## Eukaryotic translation initiation factor 3 subunit M (EIF3M), Equus caballus

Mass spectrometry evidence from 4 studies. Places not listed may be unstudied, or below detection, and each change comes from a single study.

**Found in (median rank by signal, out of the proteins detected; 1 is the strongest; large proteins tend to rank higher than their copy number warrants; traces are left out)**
* myofibroblasts: rank 860 of 3200 (1 study)
* superficial digital flexor tendon: rank 1400 of 4600 (1 study)
* common digital extensor tendon: rank 1600 of 3800 (1 study)
* articular cartilage: rank 1500 of 3000 (1 study)
* deep digital flexor tendon: rank 1800 of 3900 (1 study)
* right atrium: rank 2800 of 4800 (1 study)
* left ventricle: rank 3100 of 4500 (1 study)